Bovine corpus luteum in months 1–2 of pregnancy versus days 8–12 of the estrous cycle

Corpora lutea from slaughtered German Fleckvieh dairy cows were staged by macroscopic inspection, with pregnancy stage judged from fetal size and placental features. In pregnancy the conceptus signals through interferon tau to block luteolysis, so the gland persists and keeps secreting progesterone. Early-pregnancy glands were compared with mid-cycle glands by label-free mass spectrometry.

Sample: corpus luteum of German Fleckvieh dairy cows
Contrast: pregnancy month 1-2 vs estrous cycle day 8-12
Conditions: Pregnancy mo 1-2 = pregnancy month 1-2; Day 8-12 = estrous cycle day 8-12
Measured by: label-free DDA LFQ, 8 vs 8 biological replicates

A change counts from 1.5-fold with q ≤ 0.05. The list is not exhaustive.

Of 1722 proteins tested, 44 were higher and 8 lower in “Pregnancy mo 1-2” than in “Day 8-12”.

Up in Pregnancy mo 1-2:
ENPP1, Ectonucleotide pyrophosphatase/phosphodiesterase 1  13×, 5/5 agree
ENDOD1, ENDOD1 protein  3.9×, 8/8 agree
ETFDH, Electron transfer flavoprotein-ubiquinone oxidoreductase, mitochondrial  3.3×, 8/8 agree
SQOR, Sulfide quinone oxidoreductase  2.9×, 8/8 agree
TNS1, Tensin-1  2.9×, 8/8 agree
SAMM50, Sorting and assembly machinery component 50 homolog  2.9×, 8/8 agree
PCCB, Propionyl-CoA carboxylase beta chain, mitochondrial  2.7×, 8/8 agree
MAOA, Amine oxidase [flavin-containing] A  2.7×, 8/8 agree
HSPB6, Heat shock protein beta-6  2.6×, 8/8 agree
ACSS3, Acyl-CoA synthetase short-chain family member 3, mitochondrial  2.6×, 8/8 agree
STAR, Steroidogenic acute regulatory protein, mitochondrial  2.4×, 8/8 agree
AK3, GTP:AMP phosphotransferase AK3, mitochondrial  2.4×, 6/6 agree
ALDH2, Aldehyde dehydrogenase, mitochondrial  2.2×, 8/8 agree
SLC25A10, Solute carrier family 25 member 10  2.1×, 8/8 agree
C1QBP, Complement component 1 Q subcomponent-binding protein, mitochondrial  2.1×, 8/8 agree
CPT2, Carnitine O-palmitoyltransferase 2, mitochondrial  2×, 8/8 agree
VDAC3, Non-selective voltage-gated ion channel VDAC3  2×, 8/8 agree
MCCC2, methylcrotonoyl-CoA carboxylase  2×, 8/8 agree
HADHB, Trifunctional enzyme subunit beta, mitochondrial  2×, 8/8 agree
HSPG2, Heparan sulfate proteoglycan 2  1.9×, 8/8 agree
GOT2, Aspartate aminotransferase, mitochondrial  1.9×, 8/8 agree
HADHA, enoyl-CoA hydratase  1.9×, 8/8 agree
SLC25A3, Solute carrier family 25 member 3  1.9×, 8/8 agree
NDUFA9, NADH dehydrogenase [ubiquinone] 1 alpha subcomplex subunit 9, mitochondrial  1.9×, 8/8 agree
Ociad1, OCIA domain-containing protein 1  1.8×, 8/8 agree
CHCHD3, MICOS complex subunit MIC19  1.8×, 8/8 agree
SLC25A4, ADP/ATP translocase 1  1.8×, 8/8 agree
LETM1, Mitochondrial proton/calcium exchanger protein  1.8×, 8/8 agree
PLEC, Plectin  1.7×, 8/8 agree
SDHA, Succinate dehydrogenase [ubiquinone] flavoprotein subunit, mitochondrial  1.7×, 8/8 agree
NNT, NAD(P) transhydrogenase, mitochondrial  1.7×, 8/8 agree
MTCH2, Mitochondrial carrier homolog 2  1.7×, 8/8 agree
DDAH1, N(G),N(G)-dimethylarginine dimethylaminohydrolase 1  1.7×, 8/8 agree
ENDOG, Endonuclease G, mitochondrial  1.7×, 6/6 agree
RCN2, Reticulocalbin 2  1.6×, 8/8 agree
ATP5MF, ATP synthase F(0) complex subunit f, mitochondrial  1.6×, 8/8 agree
ILK, Scaffold protein ILK  1.6×, 7/7 agree
HSPA2, Heat shock-related 70 kDa protein 2  1.6×, 8/8 agree
SLC25A6, ADP/ATP translocase 3  1.6×, 8/8 agree
COX6C, Cytochrome c oxidase subunit 6C  1.6×, 8/8 agree
ATP5PB, ATP synthase peripheral stalk subunit b, mitochondrial  1.6×, 8/8 agree
COX5A, Cytochrome c oxidase subunit 5A, mitochondrial  1.6×, 8/8 agree
IMMT, MICOS complex subunit MIC60  1.6×, 8/8 agree
ATP5MG, ATP synthase F(0) complex subunit g, mitochondrial  1.5×, 8/8 agree

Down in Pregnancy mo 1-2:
A0A3Q1M3L6, Ig-like domain-containing protein  3.8×, 4/4 agree
ZNF259, Zinc finger protein ZPR1  2.5×, 8/8 agree
TMSB10, Thymosin beta-10  2.2×, 8/8 agree
COTL1, Coactosin-like protein  2×, 8/8 agree
DCTPP1, dCTP pyrophosphatase 1  1.9×, 5/5 agree
PGLS, 6-phosphogluconolactonase  1.7×, 8/8 agree
MARCKS, Myristoylated alanine-rich C-kinase substrate  1.5×, 5/5 agree
YWHAZ, 14-3-3 protein zeta/delta  1.5×, 8/8 agree

Mostly mitochondrial proteins are higher in early pregnancy, including the steroidogenic acute regulatory protein STAR, which delivers cholesterol into mitochondria for progesterone synthesis, fatty acid oxidation enzymes (CPT2, HADHA, HADHB) and inner-membrane carriers (SLC25A3, SLC25A4, SLC25A6). ENPP1 shows the largest rise.